Prostaglandin-H2 D-isomerase (Ptgds) in Mus musculus

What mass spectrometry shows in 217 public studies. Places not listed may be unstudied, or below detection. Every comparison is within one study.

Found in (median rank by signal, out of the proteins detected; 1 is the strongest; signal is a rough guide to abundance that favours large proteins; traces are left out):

* cerebrospinal fluid; rank 3 of 900 (8 studies, middle half 3 to 4)
* brain interstitial fluid; rank 14 of 510 (1 study)
* urine; rank 22 of 420 (9 studies, middle half 16 to 22)
* circle of Willis; rank 78 of 4000 (1 study)
* sperm; rank 180 of 4200 (3 studies, 130 to 1200)
* cochlea; rank 210 of 1300 (1 study)
* seminal vesicle fluid; rank 220 of 530 (2 studies, 40 to 400)
* blood plasma; rank 360 of 1100 (5 studies, 90 to 610)
* ascites; rank 480 of 1500 (2 studies, 440 to 530)
* blood serum; rank 380 of 840 (3 studies, 360 to 420)
* brainstem; rank 1000 of 5000 (2 studies, 450 to 1600)
* microglia; rank 1300 of 6300 (7 studies, 480 to 2900)
* dorsal root ganglion; rank 1500 of 7900 (3 studies, 1500 to 2800)
* left ventricle; rank 1200 of 4900 (4 studies, 940 to 1600)
* nucleus accumbens; rank 1300 of 5400 (1 study)
* heart infarct border zone; rank 940 of 2900 (1 study)
* brain endothelial cells; rank 1300 of 4900 (4 studies, 910 to 1800)
* retina; rank 1300 of 4500 (3 studies, 1000 to 3700)
* hippocampal graft (Homo sapiens with Mus musculus); rank 1700 of 7600 (1 study)
* cerebral cortex; rank 1500 of 5600 (12 studies, middle half 1200 to 2200)
* astrocytes; rank 1700 of 6200 (1 study)
* motor cortex; rank 1000 of 2100 (1 study)
* GT1-7 cells; rank 1400 of 3700 (1 study)
* cardiomyocytes; rank 1800 of 5800 (2 studies, 1000 to 2500)
* cerebellum; rank 1800 of 6000 (9 studies, middle half 1400 to 2600)
* brain; rank 1800 of 5800 (30 studies, middle half 1000 to 2800)
* neural retina; rank 1700 of 5300 (1 study)
* medial prefrontal cortex; rank 1200 of 2400 (1 study)
* corpus callosum; rank 1900 of 5100 (2 studies, 1100 to 2700)
* frontal cortex; rank 1400 of 2800 (2 studies, 620 to 2200)
* hippocampus; rank 1800 of 4500 (29 studies, middle half 1400 to 2300)
* prefrontal cortex; rank 2200 of 5600 (4 studies, 1200 to 2400)
* saliva; rank 1600 of 2700 (1 study)
* right ventricle; rank 2100 of 5000 (2 studies, 1700 to 2600)
* olfactory bulb; rank 1700 of 3200 (2 studies, 1500 to 1900)
* epididymal white adipose tissue; rank 2400 of 5900 (2 studies, 1500 to 3200)
* heart; rank 2000 of 4200 (17 studies, middle half 1800 to 2300)
* B16 cells; rank 2400 of 5600 (1 study)
* kidney; rank 2600 of 6700 (10 studies, middle half 2200 to 2900)
* ventral tegmental area; rank 1800 of 3200 (1 study)
* spinal cord; rank 1900 of 3400 (4 studies, 1000 to 2000)
* lung tumor; rank 2400 of 5500 (1 study)
* testis; rank 1900 of 3600 (5 studies, 1100 to 3600)
* hypothalamus; rank 2600 of 6300 (4 studies, 1400 to 4200)
* kidney tubules; rank 2600 of 6100 (2 studies, 2500 to 2600)
* cortical GFP-negative cells; rank 2400 of 4700 (1 study)
* cortex; rank 2300 of 4200 (3 studies, 700 to 2500)
* calvaria; rank 2400 of 4600 (1 study)
* heart left ventricle; rank 2600 of 5000 (3 studies, 1500 to 3000)
* forebrain; rank 2600 of 4700 (2 studies, 950 to 4200)
* striatum; rank 2900 of 5700 (5 studies, 1900 to 5400)
* hippocampal CA pyramidal cell layer; rank 2400 of 3800 (1 study)
* dentate gyrus granule cell layer; rank 2400 of 3700 (1 study)
* thalamus; rank 4000 of 8800 (1 study)
* cancer-associated fibroblasts; rank 3600 of 5500 (1 study)

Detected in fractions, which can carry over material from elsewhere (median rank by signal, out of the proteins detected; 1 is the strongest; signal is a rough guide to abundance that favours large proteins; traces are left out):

* Melan-a cells, culture medium; rank 2 of 850 (1 study)
* Tm1 cells, culture medium; rank 6 of 940 (1 study)
* cancer-associated fibroblasts, culture medium; rank 19 of 3400 (1 study)
* cerebrospinal fluid, depleted of abundant proteins; rank 44 of 220 (1 study)
* 8661 pancreatic cancer cells, culture medium; rank 300 of 2600 (1 study)
* cerebral cortex, cytosol; rank 540 of 8200 (1 study)
* blood serum, glycoprotein enrichment; rank 160 of 600 (1 study)
* blood serum, VLDL; rank 230 of 960 (1 study)
* cortical cultures, culture medium; rank 390 of 2500 (1 study)
* hippocampus, cytosol; rank 810 of 7800 (1 study)
* brain, membranes; rank 320 of 1100 (1 study)
* brain, extracellular vesicles; rank 970 of 3700 (1 study)
* cerebral cortex, synaptosomes; rank 1500 of 8100 (1 study)
* hippocampus, synaptosomes; rank 1900 of 8100 (1 study)
* brain microvessels, microvascular fragments; rank 2100 of 9100 (1 study)
* striatum, synaptosomes; rank 2100 of 7800 (1 study)

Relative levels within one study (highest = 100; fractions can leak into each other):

* left ventricle 100, right ventricle 38, right atrium 2
* microglia 100
* cerebral cortex 100, hippocampus 49, cerebellum 36
* brain 100, kidney 27, liver 14
* dorsal spinal cord 100, dorsal root ganglion 68

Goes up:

* trametinib plus nintedanib (3 days) vs untreated — secreted proteins in concentrated culture supernatant of mouse 9091 pancreatic cancer cells — quantified only in 9091 day 3 (n=3)
* trametinib plus nintedanib (7 days) vs untreated — secreted proteins in concentrated culture supernatant of mouse 9091 pancreatic cancer cells — quantified only in 9091 day 7 (n=3)
* adenine-induced chronic kidney disease vs control diet, both vehicle-treated — blood serum of adult male C57BL/6JCrl mice — 2.8-fold (n=5)
* insulin glargine vs vehicle, in Atm knockout — cerebellum of adult mice — 1.9-fold (n=3)
* spared nerve injury vs sham, 14 days after surgery — L3-5 dorsal root ganglia of 4-week-old female mice — 1.6-fold (n=5)
* AEP knockout vs wild type — kidney lysosomal fractions of mice — 1.8-fold (n=3)
* 30% caloric restriction vs ad libitum feeding, both with vehicle — kidney of adult male C57Bl6 mice — quantified only in restriction + vehicle (n=5)
* liver-specific Uox knockout vs control — kidney of mice with hepatocyte-specific Uox deletion and control mice — 2-fold (n=6)
* P0 vs E17 — neocortex lysate of CD-1 mice — 3.5-fold (n=3)
* rd10 retinal degeneration vs wild type — retinas of young adult C57BL/6J mice raised in the dark until P28 then in cyclic light — 1.7-fold (n=6)
* corneal abrasion (18 h) vs basal, in Pax6+/+ mice — tears of adult female mice — quantified only in Female WT abraded (n=5)
* corneal abrasion (18 h) vs basal, in Pax6+/- mutant mice — tears of adult female mice — 5.7-fold (n=5)

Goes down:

* 12 days after Trypanosoma brucei brucei infection vs before infection, in control Black mice — blood plasma of C57BL/6 (Black) mice — 2.9-fold (n=3)
* 12 days after Trypanosoma brucei brucei infection vs before infection, in haptoglobin-knockout mice — blood plasma of haptoglobin-knockout mice — 2.6-fold (n=3)
* neonatal vs normal-hearing adult — cochleae of male BALB/c mice vs cochleae of adult male BALB/c mice — 9.8-fold (n=3)
* Barth syndrome model vs wild type, both given solvent — heart tissue of mice — 17-fold (n=3)
* CMTR1 conditional knockout (Emx1-Cre) vs wild type — hippocampus of 10-week-old male mice — 1.4-fold (n=4)
* 4 weeks vs 1 week of age — kidney of C57BL/6J mice — 3.4-fold (n=10)
* sepsis-associated acute kidney injury vs sepsis without kidney injury, both 24 h after LPS — kidney of adult male C57BL/6 mice — 1.9-fold (n=6)
* Ndufs4 knockout vs non-targeting control — allograft tumors of mouse melanoma cells grown in C57BL/6 mice — 5.3-fold (n=4)
* 8 weeks of hormone pellet vs before treatment — urine of mice — 2.2-fold (n=8)

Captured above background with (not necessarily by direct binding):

* light irradiation (100 mA) vs no light — biotin-labeled proteins enriched from mouse cerebellum after in vivo photo-proximity labeling with GRID2 nanobody Nb381-DBF and labeling reagent 3 (Hyd-PEG4-dBt) — 4.2-fold (n=2)

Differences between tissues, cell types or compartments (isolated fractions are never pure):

* brain capillary fraction vs whole brain lysate — Mus musculus — 1.6-fold higher (n=4)
* isolated brain endothelial cells vs full brain tissue — Mus musculus — 2.2-fold lower (n=4)
* hippocampus vs cerebral cortex — Mus musculus — 2.4-fold lower (n=16)
* kidney vs brain — Mus musculus — 3.8-fold lower (n=2)
* liver vs brain — Mus musculus — 7.4-fold lower (n=2)
* right atrium vs right ventricle — heart tissue of mice — 15-fold lower (n=3)